## COQ9 domain-containing protein (COQ9) in Cavia porcellus

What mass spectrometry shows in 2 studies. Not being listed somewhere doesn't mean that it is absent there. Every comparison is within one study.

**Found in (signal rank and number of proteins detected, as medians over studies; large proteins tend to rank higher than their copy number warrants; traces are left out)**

retina | no. 2900 of 6600 (1 study)
sclera | no. 4000 of 6100 (1 study)

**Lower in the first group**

aortic constriction plus isoproterenol heart failure vs sham control, in left ventricle free wall of guinea pig hearts: 1.3× (n=4)

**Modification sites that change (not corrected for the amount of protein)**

S87 phosphorylation (XP_003472115.1): aortic constriction plus isoproterenol heart failure vs sham control, in left ventricle free wall of guinea pig hearts: 1.7× higher (n=4)